Title: Photosystem I reaction center subunit N, chloroplastic (PSAN) in Arabidopsis thaliana

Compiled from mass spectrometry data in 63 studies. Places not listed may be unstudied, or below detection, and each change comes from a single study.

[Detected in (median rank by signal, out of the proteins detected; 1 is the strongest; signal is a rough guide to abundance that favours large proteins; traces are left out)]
shoot [#80 of 4400 (5 studies, 29 to 140)]
leaf [#94 of 2300 (16 studies, middle half 29 to 280)]
rosette [#100 of 2700 (4 studies, 58 to 390)]
whole plant [#180 of 4600 (5 studies, 13 to 1200)]
seedling [#150 of 3300 (17 studies, middle half 66 to 350)]
seedling (Arabidopsis thaliana with Actinacidiphila cocklensis) [#140 of 2400 (1 study)]
seedling (Arabidopsis thaliana with Actinacidiphila bryophytorum) [#160 of 2400 (1 study)]
leaf epidermis (Arabidopsis thaliana with Fusarium graminearum) [#440 of 3600 (1 study)]
leaf epidermis [#520 of 3700 (1 study)]
leaf trichomes [#540 of 940 (1 study)]
dry seed [#1400 of 2800 (1 study)]
mature pollen [#1800 of 3700 (1 study)]
root [#3200 of 6600 (3 studies, 920 to 4100)]

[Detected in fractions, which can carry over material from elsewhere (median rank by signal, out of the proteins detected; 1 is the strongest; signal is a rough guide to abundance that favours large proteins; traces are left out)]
shoot, thylakoids [#1 of 2600 (1 study)]
leaf, thylakoid membranes [#16 of 1100 (3 studies, 13 to 19)]
chloroplasts [#60 of 2000 (2 studies, 32 to 89)]
thylakoid, stroma lamellae [#62 of 410 (1 study)]
thylakoid, grana [#50 of 240 (1 study)]
leaf, plasmodesmata [#42 of 150 (1 study)]
leaf, membranes [#170 of 2000 (2 studies, 150 to 180)]
leaf, chloroplasts [#150 of 1400 (1 study)]
leaf, cell wall [#260 of 2300 (1 study)]
seed, monosomes [#1500 of 6300 (1 study)]

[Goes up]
dry seeds of Arabidopsis thaliana | YFP-AFP2 overexpression vs Col-0 wild type | 6.5-fold (n=3)
dry seeds of Arabidopsis thaliana | YFP-AFP2 overexpression vs dwa1 dwa2 double mutant, both in dwa1 dwa2 background | 19-fold (n=3)
15-day-old Arabidopsis thaliana Col-0 seedlings grown on MS agar with 1% sucrose | deg1 mutant vs wild type at 0 h | 2.2-fold (n=5)

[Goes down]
rosette leaves of Arabidopsis thaliana Col-0 plants | combined high light and chilling stress (72 h) vs control conditions, in Col-0 | 2-fold (n=3)
rosette leaves of hydroponically grown Arabidopsis thaliana Col-0 plants | iron deficiency vs control | 3.5-fold (n=4)
rosette leaves of hydroponically grown Arabidopsis thaliana Col-0 plants | simultaneous copper and iron deficiency vs control | 3.3-fold (n=4)
leaves of Arabidopsis thaliana plants | hypk-1 mutant vs wild type | 2.4-fold (n=3)
leaves of Arabidopsis thaliana plants | hypk-3 mutant vs wild type | 2.1-fold (n=3)
leaves of 28-day-old Arabidopsis thaliana plants | pNHP1 line vs wild type | 1.7-fold (n=3)
leaves of 28-day-old Arabidopsis thaliana plants | pNHP2 line vs wild type | 1.6-fold (n=3)
seeds of Arabidopsis thaliana accession Cvi-0 | imbibed (48 h) vs after-ripened seeds, monosomal fraction | quantified only in Cvi AR mono (n=3)
seedlings of Arabidopsis thaliana Col-0 | gun1-101 clpc1 double mutant (20 days) vs wild type (11 days) | 4.8-fold (n=3)
seedlings of Arabidopsis thaliana Col-0 | 150 mM NaCl for 2 days vs untreated, in Col-0 | 3.4-fold (n=3)
6-day-old Arabidopsis thaliana Col-0 seedlings | lincomycin vs untreated, in Col-0 | quantified only in Col-0 control (n=3)
whole Arabidopsis thaliana plants | var1-1 mutant vs wild type, under cold stress at 12 °C | 230-fold (n=3)
shoots of 14-day-old Arabidopsis thaliana seedlings grown on MS Gelzan plates | proUBQ10::sfGFP-MfnG (OMY-producing) vs wild type | 3.9-fold (n=3)
Arabidopsis thaliana Col-0 plants | carbon starvation vs control with carbon | 1.9-fold (n=4)
Arabidopsis thaliana Col-0 plants | nitrogen starvation vs control with nitrogen | 1.7-fold (n=4)
Arabidopsis thaliana plants | carbon starvation vs control with carbon, in atg5 knockout | 3.3-fold (n=4)
Arabidopsis thaliana plants | carbon starvation vs control with carbon, in atg7 knockout | 3.9-fold (n=4)
Arabidopsis thaliana plants | carbon starvation vs control with carbon, in atg8 nine-gene mutant | 5.8-fold (n=4)